**LOC100281514 (Carboxypeptidase), Zea mays**

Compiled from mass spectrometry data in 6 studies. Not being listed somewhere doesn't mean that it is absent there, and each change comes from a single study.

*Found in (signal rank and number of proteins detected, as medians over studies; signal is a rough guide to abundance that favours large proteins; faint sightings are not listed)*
leaf | no. 660 of 1700 (1 study)
root (Zea mays with Herbaspirillum seropedicae) | no. 700 of 1000 (1 study)
root | no. 890 of 1600 (2 studies, 640 to 1100)

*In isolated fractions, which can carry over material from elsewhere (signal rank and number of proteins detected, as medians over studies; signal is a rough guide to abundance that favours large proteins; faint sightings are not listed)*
root apoplast, apoplastic fluid | no. 150 of 1200 (1 study)

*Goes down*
drought (10 days) vs well-watered, in inbred B73 — RuBisCO-depleted leaf extracts of maize inbred B73 — 2× (n=3)